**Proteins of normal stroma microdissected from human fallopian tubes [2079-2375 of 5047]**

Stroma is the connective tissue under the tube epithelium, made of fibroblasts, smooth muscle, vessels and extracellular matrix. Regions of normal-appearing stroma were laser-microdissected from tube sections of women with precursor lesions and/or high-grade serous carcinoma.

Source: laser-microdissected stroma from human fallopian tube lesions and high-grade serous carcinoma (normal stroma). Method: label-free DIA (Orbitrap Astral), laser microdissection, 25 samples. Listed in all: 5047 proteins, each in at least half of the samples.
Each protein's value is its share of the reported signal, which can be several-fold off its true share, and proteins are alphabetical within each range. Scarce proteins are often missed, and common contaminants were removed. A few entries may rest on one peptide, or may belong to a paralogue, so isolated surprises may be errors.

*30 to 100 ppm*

| Gene | Protein id | Protein |
| --- | --- | --- |
| AARS2 | Q5JTZ9 | Alanine--tRNA ligase, mitochondrial |
| AARSD1 | Q9BTE6 | Alanyl-tRNA editing protein Aarsd1 |
| ABHD16A | O95870 | Phosphatidylserine lipase ABHD16A |
| ABLIM1 | O14639 | Actin-binding LIM protein 1 |
| ABR | Q12979 | Active breakpoint cluster region-related protein |
| ACACA | Q13085 | Acetyl-CoA carboxylase 1 |
| ACSL5 | Q9ULC5 | Long-chain-fatty-acid--CoA ligase 5 |
| ACYP1 | P07311 | Acylphosphatase-1 |
| ADPRS | Q9NX46 | ADP-ribosylhydrolase ARH3 |
| ADSL | P30566 | Adenylosuccinate lyase |
| ADSS2 | P30520 | Adenylosuccinate synthetase isozyme 2 |
| AGFG1 | P52594 | Arf-GAP domain and FG repeat-containing protein 1 |
| AGL | P35573 | Glycogen debranching enzyme |
| AGPAT1 | Q99943 | 1-acyl-sn-glycerol-3-phosphate acyltransferase alpha |
| AGR2 | O95994 | Anterior gradient protein 2 homolog |
| ANK1 | P16157 | Ankyrin-1 |
| ANK3 | Q12955 | Ankyrin-3 |
| AP1M1 | Q9BXS5 | AP-1 complex subunit mu-1 |
| AP3M1 | Q9Y2T2 | AP-3 complex subunit mu-1 |
| ASCC2 | Q9H1I8 | Activating signal cointegrator 1 complex subunit 2 |
| ASH2L | Q9UBL3 | Set1/Ash2 histone methyltransferase complex subunit ASH2 |
| ASPSCR1 | Q9BZE9 | Tether containing UBX domain for GLUT4 |
| ATG7 | O95352 | Ubiquitin-like modifier-activating enzyme ATG7 |
| ATP6AP1 | Q15904 | V-type proton ATPase subunit S1 |
| ATP6V1G1 | O75348 | V-type proton ATPase subunit G 1 |
| ATXN3 | P54252 | Ataxin-3 |
| BAIAP2 | Q9UQB8 | BAR/IMD domain-containing adapter protein 2 |
| BCLAF1 | Q9NYF8 | Bcl-2-associated transcription factor 1 |
| BLOC1S3 | Q6QNY0 | Biogenesis of lysosome-related organelles complex 1 subunit 3 |
| BRD4 | O60885 | Bromodomain-containing protein 4 |
| BRK1 | Q8WUW1 | Protein BRICK1 |
| BZW1 | Q7L1Q6 | eIF5-mimic protein 2 |
| C2CD5 | Q86YS7 | C2 domain-containing protein 5 |
| C8A | P07357 | Complement component C8 alpha chain |
| CAMK1D | Q8IU85 | Calcium/calmodulin-dependent protein kinase type 1D |
| CAPRIN1 | Q14444 | Caprin-1 |
| CD2AP | Q9Y5K6 | CD2-associated protein |
| CDK11B | P21127 | Cyclin-dependent kinase 11B |
| CDK5RAP3 | Q96JB5 | CDK5 regulatory subunit-associated protein 3 |
| CDV3 | Q9UKY7 | Protein CDV3 homolog |
| CHDH | Q8NE62 | Choline dehydrogenase, mitochondrial |
| CHMP4B | Q9H444 | Charged multivesicular body protein 4b |
| CHPF | Q8IZ52 | Chondroitin sulfate synthase 2 |
| CKAP5 | Q14008 | Cytoskeleton-associated protein 5 |
| CNOT1 | A5YKK6 | CCR4-NOT transcription complex subunit 1 |
| CNPY4 | Q8N129 | Protein canopy homolog 4 |
| COG3 | Q96JB2 | Conserved oligomeric Golgi complex subunit 3 |
| COPG2 | Q9UBF2 | Coatomer subunit gamma-2 |
| COPZ1 | P61923 | Coatomer subunit zeta-1 |
| COX7C | P15954 | Cytochrome c oxidase subunit 7C, mitochondrial |
| CPA4 | Q9UI42 | Carboxypeptidase A4 |
| CPT1A | P50416 | Carnitine O-palmitoyltransferase 1, liver isoform |
| CREB1 | P16220 | Cyclic AMP-responsive element-binding protein 1 |
| CRK | P46108 | Adapter molecule crk |
| CRP | P02741 | C-reactive protein |
| CSRP2 | Q16527 | Cysteine and glycine-rich protein 2 |
| CSTF2 | P33240 | Cleavage stimulation factor subunit 2 |
| CTSG | P08311 | Cathepsin G |
| CTSH | P09668 | Pro-cathepsin H |
| CUL5 | Q93034 | Cullin-5 |
| CYB5R2 | Q6BCY4 | NADH-cytochrome b5 reductase 2 |
| DAZAP1 | Q96EP5 | DAZ-associated protein 1 |
| DGLUCY | Q7Z3D6 | D-glutamate cyclase, mitochondrial |
| DHRS7 | Q9Y394 | Dehydrogenase/reductase SDR family member 7 |
| DHX37 | Q8IY37 | Probable ATP-dependent RNA helicase DHX37 |
| DIP2A | Q14689 | Disco-interacting protein 2 homolog A |
| DNAJC3 | Q13217 | DnaJ homolog subfamily C member 3 |
| DOCK7 | Q96N67 | Dedicator of cytokinesis protein 7 |
| DPY19L3 | Q6ZPD9 | Protein C-mannosyl-transferase DPY19L3 |
| DTYMK | P23919 | Thymidylate kinase |
| DYSF | O75923 | Dysferlin |
| EDC4 | Q6P2E9 | Enhancer of mRNA-decapping protein 4 |
| EDF1 | O60869 | Endothelial differentiation-related factor 1 |
| EEF1E1 | O43324 | Eukaryotic translation elongation factor 1 epsilon-1 |
| EEFSEC | P57772 | Selenocysteine-specific elongation factor |
| EI24 | O14681 | Etoposide-induced protein 2.4 homolog |
| EIF3M | Q7L2H7 | Eukaryotic translation initiation factor 3 subunit M |
| EIF6 | P56537 | Eukaryotic translation initiation factor 6 |
| ELMO1 | Q92556 | Engulfment and cell motility protein 1 |
| ELMOD2 | Q8IZ81 | ELMO domain-containing protein 2 |
| ELN | P15502 | Elastin |
| ELOB | Q15370 | Elongin-B |
| ENAH | Q8N8S7 | Protein enabled homolog |
| ENO2 | P09104 | Gamma-enolase |
| ENTPD2 | Q9Y5L3 | Ectonucleoside triphosphate diphosphohydrolase 2 |
| EPM2AIP1 | Q7L775 | EPM2A-interacting protein 1 |
| EPS15L1 | Q9UBC2 | Epidermal growth factor receptor substrate 15-like 1 |
| ERAP2 | Q6P179 | Endoplasmic reticulum aminopeptidase 2 |
| ERH | P84090 | Enhancer of rudimentary homolog |
| ERLIN1 | O75477 | Erlin-1 |
| ERMP1 | Q7Z2K6 | Endoplasmic reticulum metallopeptidase 1 |
| EXOC2 | Q96KP1 | Exocyst complex component 2 |
| EXOC3 | O60645 | Exocyst complex component 3 |
| F11 | P03951 | Coagulation factor XI |
| FBLIM1 | Q8WUP2 | Filamin-binding LIM protein 1 |
| FBXO3 | Q9UK99 | F-box only protein 3 |
| FHIP2B | Q86V87 | FHF complex subunit HOOK-interacting protein 2B |
| FHL2 | Q14192 | Four and a half LIM domains protein 2 |
| FMNL1 | O95466 | Formin-like protein 1 |
| FNBP1 | Q96RU3 | Formin-binding protein 1 |
| FOXK1 | P85037 | Forkhead box protein K1 |
| FYCO1 | Q9BQS8 | FYVE and coiled-coil domain-containing protein 1 |
| GAPVD1 | Q14C86 | GTPase-activating protein and VPS9 domain-containing protein 1 |
| GBA1 | P04062 | Lysosomal acid glucosylceramidase |
| GORASP2 | Q9H8Y8 | Golgi reassembly-stacking protein 2 |
| GTF2F2 | P13984 | General transcription factor IIF subunit 2 |
| HM13 | Q8TCT9 | Signal peptide peptidase |
| HNRNPF | P52597 | Heterogeneous nuclear ribonucleoprotein F |
| HOOK3 | Q86VS8 | Protein Hook homolog 3 |
| HS1BP3 | Q53T59 | HCLS1-binding protein 3 |
| HSDL1 | Q3SXM5 | Inactive hydroxysteroid dehydrogenase-like protein 1 |
| HSDL2 | Q6YN16 | Hydroxysteroid dehydrogenase-like protein 2 |
| IAH1 | Q2TAA2 | Isoamyl acetate-hydrolyzing esterase 1 homolog |
| IDE | P14735 | Insulin-degrading enzyme |
| IGHV5-51/IGHV5-10-1 | A0A0C4DH38 | Immunoglobulin heavy variable 5-51 |
| IGKJ1 | A0A0A0MT89 | Immunoglobulin kappa joining 1 |
| IGKJ3 | A0A0A0MT96 | Immunoglobulin kappa joining 3 |
| IGLV1-51 | P01701 | Immunoglobulin lambda variable 1-51 |
| IGLV3-10 | A0A075B6K4 | Immunoglobulin lambda variable 3-10 |
| INS-IGF2/INS | F8WCM5 | Insulin, isoform 2 |
| IPO7 | O95373 | Importin-7 |
| IQGAP2 | Q13576 | Ras GTPase-activating-like protein IQGAP2 |
| IRAG1 | Q9Y6F6 | Inositol 1,4,5-triphosphate receptor associated 1 |
| IRGQ | Q8WZA9 | Immunity-related GTPase family Q protein |
| ISG15 | P05161 | Ubiquitin-like protein ISG15 |
| ISLR | O14498 | Immunoglobulin superfamily containing leucine-rich repeat protein |
| KIAA1217 | Q5T5P2 | Sickle tail protein homolog |
| KLKB1 | P03952 | Plasma kallikrein |
| LCMT1 | Q9UIC8 | Leucine carboxyl methyltransferase 1 |
| LUC7L2 | Q9Y383 | Putative RNA-binding protein Luc7-like 2 |
| MAP2K6 | P52564 | Dual specificity mitogen-activated protein kinase kinase 6 |
| MARS1 | P56192 | Methionine--tRNA ligase, cytoplasmic |
| MBTD1 | Q05BQ5 | MBT domain-containing protein 1 |
| MFF | Q9GZY8 | Mitochondrial fission factor |
| MMAB | Q96EY8 | Corrinoid adenosyltransferase MMAB |
| MMTAG2 | Q9BU76 | Multiple myeloma tumor-associated protein 2 |
| MPST | P25325 | 3-mercaptopyruvate sulfurtransferase |
| MRE11 | P49959 | Double-strand break repair protein MRE11 |
| MRPL19 | P49406 | Large ribosomal subunit protein bL19m |
| MRPL58 | Q14197 | Large ribosomal subunit protein mL62 |
| MSH2 | P43246 | DNA mismatch repair protein Msh2 |
| MTA1 | Q13330 | Metastasis-associated protein MTA1 |
| MTA2 | O94776 | Metastasis-associated protein MTA2 |
| MTAP | Q13126 | S-methyl-5'-thioadenosine phosphorylase |
| MX1 | P20591 | Interferon-induced GTP-binding protein Mx1 |
| MYO6 | Q9UM54 | Unconventional myosin-VI |
| NANS | Q9NR45 | N-acetylneuraminate-9-phosphate synthase |
| NAXD | Q8IW45 | ATP-dependent (S)-NAD(P)H-hydrate dehydratase |
| NCAM1 | P13591 | Neural cell adhesion molecule 1 |
| NCOA5 | Q9HCD5 | Nuclear receptor coactivator 5 |
| NDUFB1 | O75438 | NADH dehydrogenase [ubiquinone] 1 beta subcomplex subunit 1 |
| NDUFB3 | O43676 | NADH dehydrogenase [ubiquinone] 1 beta subcomplex subunit 3 |
| NEMP1 | O14524 | Nuclear envelope integral membrane protein 1 |
| NFIX | Q14938 | Nuclear factor 1 X-type |
| NFKB1 | P19838 | Nuclear factor NF-kappa-B p105 subunit |
| NFKB2 | Q00653 | Nuclear factor NF-kappa-B p100 subunit |
| NOC3L | Q8WTT2 | Nucleolar complex protein 3 homolog |
| NOL9 | Q5SY16 | Polynucleotide 5'-hydroxyl-kinase NOL9 |
| NOP2 | P46087 | 28S rRNA (cytosine(4447)-C(5))-methyltransferase |
| NPC2 | P61916 | NPC intracellular cholesterol transporter 2 |
| NQO2 | P16083 | Ribosyldihydronicotinamide dehydrogenase [quinone] |
| NUDCD1 | Q96RS6 | NudC domain-containing protein 1 |
| NUDCD2 | Q8WVJ2 | NudC domain-containing protein 2 |
| NUDCD3 | Q8IVD9 | NudC domain-containing protein 3 |
| NUDT16 | Q96DE0 | U8 snoRNA-decapping enzyme |
| NUP155 | O75694 | Nuclear pore complex protein Nup155 |
| NUP210 | Q8TEM1 | Nuclear pore membrane glycoprotein 210 |
| NUP62 | P37198 | Nuclear pore glycoprotein p62 |
| NUP88 | Q99567 | Nuclear pore complex protein Nup88 |
| NXF1 | Q9UBU9 | Nuclear RNA export factor 1 |
| OAS3 | Q9Y6K5 | 2'-5'-oligoadenylate synthase 3 |
| OAT | P04181 | Ornithine aminotransferase, mitochondrial |
| OPA1 | O60313 | Dynamin-like GTPase OPA1, mitochondrial |
| PAK1 | Q13153 | Serine/threonine-protein kinase PAK 1 |
| PAPSS1 | O43252 | Bifunctional 3'-phosphoadenosine 5'-phosphosulfate synthase 1 |
| PAPSS2 | O95340 | Bifunctional 3'-phosphoadenosine 5'-phosphosulfate synthase 2 |
| PAWR | Q96IZ0 | PRKC apoptosis WT1 regulator protein |
| PBX1 | P40424 | Pre-B-cell leukemia transcription factor 1 |
| PBX3 | P40426 | Pre-B-cell leukemia transcription factor 3 |
| PCYT1A | P49585 | Choline-phosphate cytidylyltransferase A |
| PDXDC1 | Q6P996 | Pyridoxal-dependent decarboxylase domain-containing protein 1 |
| PEA15 | Q15121 | Astrocytic phosphoprotein PEA-15 |
| PEPD | P12955 | Xaa-Pro dipeptidase |
| PHC3 | Q8NDX5 | Polyhomeotic-like protein 3 |
| PI4KA | P42356 | Phosphatidylinositol 4-kinase alpha |
| PIGK | Q92643 | GPI-anchor transamidase |
| PITPNB | P48739 | Phosphatidylinositol transfer protein beta isoform |
| PITRM1 | Q5JRX3 | Presequence protease, mitochondrial |
| PLCD1 | P51178 | 1-phosphatidylinositol 4,5-bisphosphate phosphodiesterase delta-1 |
| PLP2 | Q04941 | Proteolipid protein 2 |
| POFUT1 | Q9H488 | GDP-fucose protein O-fucosyltransferase 1 |
| POLR2A | P24928 | DNA-directed RNA polymerase II subunit RPB1 |
| POLR2B | P30876 | DNA-directed RNA polymerase II subunit RPB2 |
| PPID | Q08752 | Peptidyl-prolyl cis-trans isomerase D |
| PPIE | Q9UNP9 | Peptidyl-prolyl cis-trans isomerase E |
| PPIH | O43447 | Peptidyl-prolyl cis-trans isomerase H |
| PPIL4 | Q8WUA2 | Peptidyl-prolyl cis-trans isomerase-like 4 |
| PPP1R12C | Q9BZL4 | Protein phosphatase 1 regulatory subunit 12C |
| PPP3CB | P16298 | Serine/threonine-protein phosphatase 2B catalytic subunit beta isoform |
| PPP5C | P53041 | Serine/threonine-protein phosphatase 5 |
| PPT1 | P50897 | Palmitoyl-protein thioesterase 1 |
| PRCP | P42785 | Lysosomal Pro-X carboxypeptidase |
| PRKAG1 | P54619 | 5'-AMP-activated protein kinase subunit gamma-1 |
| PRPF31 | Q8WWY3 | U4/U6 small nuclear ribonucleoprotein Prp31 |
| PRPF38B | Q5VTL8 | Pre-mRNA-splicing factor 38B |
| PRPF4 | O43172 | U4/U6 small nuclear ribonucleoprotein Prp4 |
| PRR4 | Q16378 | Proline-rich protein 4 |
| PRRC1 | Q96M27 | Protein PRRC1 |
| PSMD10 | O75832 | 26S proteasome non-ATPase regulatory subunit 10 |
| RAB32 | Q13637 | Ras-related protein Rab-32 |
| RAB3GAP1 | Q15042 | Rab3 GTPase-activating protein catalytic subunit |
| RABIF | P47224 | Guanine nucleotide exchange factor MSS4 |
| RASSF2 | P50749 | Ras association domain-containing protein 2 |
| RBM12 | Q9NTZ6 | RNA-binding protein 12 |
| RBM12B | Q8IXT5 | RNA-binding protein 12B |
| RBM25 | P49756 | RNA-binding protein 25 |
| RCC1 | P18754 | Regulator of chromosome condensation |
| RCN2 | Q14257 | Reticulocalbin-2 |
| RFC5 | P40937 | Replication factor C subunit 5 |
| RHEB | Q15382 | GTP-binding protein Rheb |
| RIC8A | Q9NPQ8 | Chaperone Ric-8A |
| RP2 | O75695 | Protein XRP2 |
| RPL27 | P61353 | Large ribosomal subunit protein eL27 |
| RPLP1 | P05386 | Large ribosomal subunit protein P1 |
| RPS15 | P62841 | Small ribosomal subunit protein uS19 |
| RUFY1 | Q96T51 | RUN and FYVE domain-containing protein 1 |
| RUSF1 | Q96GQ5 | RUS family member 1 |
| SCAMP2 | O15127 | Secretory carrier-associated membrane protein 2 |
| SCPEP1 | Q9HB40 | Retinoid-inducible serine carboxypeptidase |
| SEC16A | O15027 | Protein transport protein Sec16A |
| SEPTIN4 | O43236 | Septin-4 |
| SEPTIN5 | Q99719 | Septin-5 |
| SETD7 | Q8WTS6 | Histone-lysine N-methyltransferase SETD7 |
| SF3B4 | Q15427 | Splicing factor 3B subunit 4 |
| SF3B6 | Q9Y3B4 | Splicing factor 3B subunit 6 |
| SH3GLB1 | Q9Y371 | Endophilin-B1 |
| SLMAP | Q14BN4 | Sarcolemmal membrane-associated protein |
| SMARCE1 | Q969G3 | SWI/SNF-related matrix-associated actin-dependent regulator of chromatin subfamily E member 1 |
| SMS | P52788 | Spermine synthase |
| SNTB1 | Q13884 | Beta-1-syntrophin |
| SNX17 | Q15036 | Sorting nexin-17 |
| SOD1 | P00441 | Superoxide dismutase [Cu-Zn] |
| SP100 | P23497 | Nuclear autoantigen Sp-100 |
| SPART | Q8N0X7 | Spartin |
| SRP54 | P61011 | Signal recognition particle subunit SRP54 |
| SRRM1 | Q8IYB3 | Serine/arginine repetitive matrix protein 1 |
| STEAP4 | Q687X5 | Metalloreductase STEAP4 |
| STX5 | Q13190 | Syntaxin-5 |
| STX8 | Q9UNK0 | Syntaxin-8 |
| SUMF2 | Q8NBJ7 | Inactive C-alpha-formylglycine-generating enzyme 2 |
| TACC1 | O75410 | Transforming acidic coiled-coil-containing protein 1 |
| TANGO2 | Q6ICL3 | Transport and Golgi organization protein 2 homolog |
| TARS3 | A2RTX5 | Threonine--tRNA ligase 2, cytoplasmic |
| TBC1D17 | Q9HA65 | TBC1 domain family member 17 |
| TBC1D5 | Q92609 | TBC1 domain family member 5 |
| TBCD | Q9BTW9 | Tubulin-specific chaperone D |
| TBL1XR1 | Q9BZK7 | F-box-like/WD repeat-containing protein TBL1XR1 |
| THOC2 | Q8NI27 | THO complex subunit 2 |
| TIMM8A | O60220 | Mitochondrial import inner membrane translocase subunit Tim8 A |
| TLE5 | Q08117 | TLE family member 5 |
| TMEM123 | Q8N131 | Porimin |
| TMLHE | Q9NVH6 | Trimethyllysine dioxygenase, mitochondrial |
| TMX2 | Q9Y320 | Thioredoxin-related transmembrane protein 2 |
| TOM1 | O60784 | Target of Myb1 membrane trafficking protein |
| TOMM34 | Q15785 | Mitochondrial import receptor subunit TOM34 |
| TOP1 | P11387 | DNA topoisomerase 1 |
| TPD52 | P55327 | Tumor protein D52 |
| TPP2 | P29144 | Tripeptidyl-peptidase 2 |
| TRAPPC4 | Q9Y296 | Trafficking protein particle complex subunit 4 |
| TRIM22 | Q8IYM9 | E3 ubiquitin-protein ligase TRIM22 |
| TRIP10 | Q15642 | Cdc42-interacting protein 4 |
| TRIR | Q9BQ61 | Telomerase RNA component interacting RNase |
| TSPAN9 | O75954 | Tetraspanin-9 |
| TSTD1 | Q8NFU3 | Thiosulfate:glutathione sulfurtransferase |
| TTLL12 | Q14166 | Tubulin--tyrosine ligase-like protein 12 |
| UACA | Q9BZF9 | Uveal autoantigen with coiled-coil domains and ankyrin repeats |
| UBA6 | A0AVT1 | Ubiquitin-like modifier-activating enzyme 6 |
| UBE4A | Q14139 | Ubiquitin conjugation factor E4 A |
| UBL4A | P11441 | Ubiquitin-like protein 4A |
| USP9X | Q93008 | Ubiquitin carboxyl-terminal hydrolase 9X |
| VPS25 | Q9BRG1 | Vacuolar protein-sorting-associated protein 25 |
| VPS33A | Q96AX1 | Vacuolar protein sorting-associated protein 33A |
| VPS35L | Q7Z3J2 | VPS35 endosomal protein-sorting factor-like |
| VPS36 | Q86VN1 | Vacuolar protein-sorting-associated protein 36 |
| VPS45 | Q9NRW7 | Vacuolar protein sorting-associated protein 45 |
| VWF | P04275 | von Willebrand factor |
| WASF2 | Q9Y6W5 | Actin-binding protein WASF2 |
| WBP2 | Q969T9 | WW domain-binding protein 2 |
| WDR77 | Q9BQA1 | Methylosome protein WDR77 |
| WDR81 | Q562E7 | WD repeat-containing protein 81 |
| WIPF2 | Q8TF74 | WAS/WASL-interacting protein family member 2 |
| XPO7 | Q9UIA9 | Exportin-7 |
| XRCC1 | P18887 | DNA repair protein XRCC1 |
| YARS1 | P54577 | Tyrosine--tRNA ligase, cytoplasmic |
| ZC3H11A | O75152 | Zinc finger CCCH domain-containing protein 11A |
| ZNF185 | O15231 | Zinc finger protein 185 |
| ZNF638 | Q14966 | Zinc finger protein 638 |